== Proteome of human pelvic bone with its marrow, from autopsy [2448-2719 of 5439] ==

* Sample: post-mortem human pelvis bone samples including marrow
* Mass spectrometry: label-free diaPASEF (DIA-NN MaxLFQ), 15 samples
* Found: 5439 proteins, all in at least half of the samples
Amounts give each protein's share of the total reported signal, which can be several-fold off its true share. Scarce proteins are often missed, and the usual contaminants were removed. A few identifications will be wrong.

Rank	Gene name	Amount (ppm)	Found in
2448	EXOC2	50	15/15
2449	SUMO1P1	49	15/15
2450	MCAM	49	15/15
2451	CELF1	49	15/15
2452	HDHD2	49	14/15
2453	SEPHS1	49	15/15
2454	ANKRD27	49	10/15
2455	DDX50	49	14/15
2456	SNX33	49	14/15
2457	FKBP15	49	15/15
2458	UBE2K	49	15/15
2459	ANO10	49	15/15
2460	TRAPPC4	49	15/15
2461	SCO1	49	15/15
2462	MRPS27	49	15/15
2463	FKBP5	49	15/15
2464	PRPSAP1	49	15/15
2465	EHD4	49	15/15
2466	UPF2	49	15/15
2467	ARL1	49	15/15
2468	MAOB	49	15/15
2469	FCER1G	49	15/15
2470	ECI2	49	15/15
2471	NUP85	49	15/15
2472	SEC63	49	15/15
2473	PHKA2	49	15/15
2474	EPB41L2	49	15/15
2475	CUL1	49	15/15
2476	COL15A1	48	14/15
2477	GNL2	48	15/15
2478	UBASH3B	48	14/15
2479	CD93	48	14/15
2480	DDX42	48	15/15
2481	ARMC8	48	15/15
2482	PARP10	48	15/15
2483	COPZ1	48	15/15
2484	RASAL3	48	15/15
2485	CUL5	48	15/15
2486	NTPCR	48	15/15
2487	CDK11B/CDK11A	48	15/15
2488	NCKAP1L	48	15/15
2489	VAMP5	48	15/15
2490	TMOD3	48	15/15
2491	POGLUT3	48	15/15
2492	DAAM1	48	14/15
2493	GPAA1	48	15/15
2494	RANBP2	48	15/15
2495	MTDH	48	15/15
2496	C5AR1	48	13/15
2497	MTREX	48	15/15
2498	ERMP1	48	15/15
2499	BTF3	48	14/15
2500	RBP7	48	15/15
2501	KPNA3	48	15/15
2502	MYG1	48	15/15
2503	RBM3	48	10/15
2504	RPS6KA2/RPS6KA1	48	11/15
2505	DCTN3	48	15/15
2506	EIF2B5	48	15/15
2507	RRP12	48	15/15
2508	CUL4B	48	15/15
2509	MRPL19	48	15/15
2510	VCAM1	48	15/15
2511	RUNDC1	47	15/15
2512	PLEKHF2	47	15/15
2513	VPS33A	47	15/15
2514	CPSF7	47	15/15
2515	CLTB	47	15/15
2516	PNPT1	47	15/15
2517	QPCT	47	15/15
2518	HTATIP2	47	15/15
2519	RAB6A	47	15/15
2520	USP9Y/USP9X	47	15/15
2521	NIPSNAP1	47	15/15
2522	LTN1	47	13/15
2523	SF3B5	47	14/15
2524	MAP2K2	47	14/15
2525	COG7	47	12/15
2526	C8A	47	15/15
2527	PFN3	47	12/15
2528	RAB3IL1	47	15/15
2529	TYMS	47	14/15
2530	B4GALT1	47	15/15
2531	PSMD4	47	15/15
2532	LAS1L	47	13/15
2533	RHOT1	47	15/15
2534	NLRX1	47	14/15
2535	TBCD	47	15/15
2536	PSMG2	47	14/15
2537	POLDIP2	47	15/15
2538	HLA-DPB1	47	15/15
2539	ENDOD1	47	15/15
2540	SNX17	47	15/15
2541	PAXX	47	15/15
2542	CD14	47	15/15
2543	RTCA	47	15/15
2544	ACYP2	47	15/15
2545	PIGS	47	14/15
2546	RAB3GAP2	47	15/15
2547	NMI	47	15/15
2548	IGHV3-30/IGHV3-30-5	47	15/15
2549	HBS1L	46	15/15
2550	TRMT10C	46	15/15
2551	THOC3	46	15/15
2552	GLE1	46	12/15
2553	FAR1	46	13/15
2554	MANBA	46	15/15
2555	CR1	46	15/15
2556	NEK9	46	15/15
2557	RTEL1	46	8/15
2558	LRRC40	46	14/15
2559	GALE	46	15/15
2560	GGA3	46	13/15
2561	EFCAB5	46	10/15
2562	PDCD11	46	14/15
2563	MAPKAPK2	46	15/15
2564	MAPKAPK3	46	15/15
2565	ATAD3C/ATAD3A	46	14/15
2566	TNPO3	46	15/15
2567	ECPAS	46	15/15
2568	GRIPAP1	46	15/15
2569	DBNL	46	15/15
2570	PHKB	46	15/15
2571	ESAM	46	12/15
2572	ALDH1A2	46	14/15
2573	APOL2	46	15/15
2574	ENO2	46	15/15
2575	PLRG1	46	15/15
2576	AGT	46	15/15
2577	LILRB5	46	14/15
2578	COQ6	46	15/15
2579	ACAP2	46	15/15
2580	GBA1	46	14/15
2581	ST13	46	15/15
2582	NRBF2	45	15/15
2583	MARK3	45	12/15
2584	DZIP3	45	15/15
2585	STRN3	45	14/15
2586	PIKFYVE	45	12/15
2587	LAMTOR2	45	15/15
2588	NUDT19	45	15/15
2589	GMIP	45	15/15
2590	NRF1	45	15/15
2591	VPS18	45	15/15
2592	NNMT	45	11/15
2593	SIAE	45	15/15
2594	SRSF5	45	15/15
2595	NID2	45	15/15
2596	CCDC88B	45	15/15
2597	CHD3/CHD4	45	15/15
2598	PMPCA	45	15/15
2599	NHERF1	45	15/15
2600	PGAM5	45	15/15
2601	DNAJB6	45	14/15
2602	DGKZ	45	14/15
2603	NADK	45	15/15
2604	OXA1L	45	14/15
2605	HGS	45	14/15
2606	SCFD2	45	14/15
2607	RGS19	45	14/15
2608	FRYL	45	15/15
2609	TK2	45	15/15
2610	SDF2L1	45	15/15
2611	CAMK2D	44	15/15
2612	DAGLB	44	15/15
2613	CTCF	44	15/15
2614	NAA50	44	15/15
2615	SNAPIN	44	14/15
2616	CDC27	44	15/15
2617	SCAF4	44	14/15
2618	SWAP70	44	14/15
2619	ITIH3	44	15/15
2620	HAT1	44	15/15
2621	CALCOCO1	44	14/15
2622	CUL2	44	15/15
2623	SNCA	44	14/15
2624	OSTC	44	14/15
2625	PDK3	44	15/15
2626	TUBGCP3	44	15/15
2627	ROCK2	44	14/15
2628	MRPS7	44	15/15
2629	SERPINB8	44	15/15
2630	DNAJC10	44	15/15
2631	CDA	44	10/15
2632	CDK17	44	14/15
2633	LDAH	44	14/15
2634	SEPTIN11	44	15/15
2635	KTN1	44	15/15
2636	TNFAIP2	44	15/15
2637	FNTB	44	13/15
2638	COPG2	44	15/15
2639	FTO	44	15/15
2640	CST3	44	14/15
2641	MFN2	44	13/15
2642	PUS1	44	15/15
2643	SPART	44	15/15
2644	MRPS16	44	15/15
2645	RPS15	44	14/15
2646	MTX2	44	15/15
2647	NDUFB8	44	15/15
2648	CTSE	44	12/15
2649	UHRF1	44	15/15
2650	SART1	43	15/15
2651	MYCBP	43	15/15
2652	GTF3C5	43	15/15
2653	PPM1A	43	15/15
2654	PPP1R21	43	14/15
2655	MYH8	43	11/15
2656	CMTR1	43	13/15
2657	MGAT1	43	15/15
2658	CLIC4	43	15/15
2659	TCP11L2	43	13/15
2660	SULT1A1	43	15/15
2661	F9	43	14/15
2662	MIB1	43	12/15
2663	FIS1	43	15/15
2664	RANBP9	43	15/15
2665	DNAJB2	43	14/15
2666	ALG1	43	15/15
2667	DNAAF5	43	15/15
2668	C11orf54	43	15/15
2669	RPS6KA1	43	15/15
2670	KIF4A	43	15/15
2671	NAPG	43	15/15
2672	MIEN1	43	12/15
2673	VPS36	43	15/15
2674	ALDH1B1	43	15/15
2675	PREB	43	15/15
2676	PRELP	43	14/15
2677	AGPS	43	15/15
2678	GALNT11	43	14/15
2679	IGHV3-49	43	14/15
2680	OCIAD1	43	15/15
2681	SMARCC1	43	14/15
2682	SEH1L	43	14/15
2683	EFHD1	43	13/15
2684	THOC2	43	15/15
2685	GIT2	43	15/15
2686	PRPF31	43	15/15
2687	CRAT	43	15/15
2688	COL4A2	42	15/15
2689	MRPS22	42	15/15
2690	PUDP	42	15/15
2691	MRPL15	42	15/15
2692	ARHGAP15	42	15/15
2693	SASH3	42	13/15
2694	COPS8	42	15/15
2695	NAA16/NAA15	42	12/15
2696	NUDT1	42	15/15
2697	NDUFV2	42	13/15
2698	ISYNA1	42	15/15
2699	NOLC1	42	15/15
2700	COMMD10	42	15/15
2701	UCHL5	42	15/15
2702	SON	42	15/15
2703	DPT	42	12/15
2704	DOCK11	42	15/15
2705	PDLIM7	42	15/15
2706	PRXL2A	42	15/15
2707	MTMR12	42	15/15
2708	ANKS1A	42	12/15
2709	HPCAL1	42	15/15
2710	MDN1	42	14/15
2711	SNX20	42	14/15
2712	ITGA6	42	14/15
2713	DPY30	42	15/15
2714	NAT1	42	14/15
2715	HECTD1	42	15/15
2716	SH3GL1	42	13/15
2717	LCP2	42	15/15
2718	RALB	42	15/15
2719	SBDS	42	15/15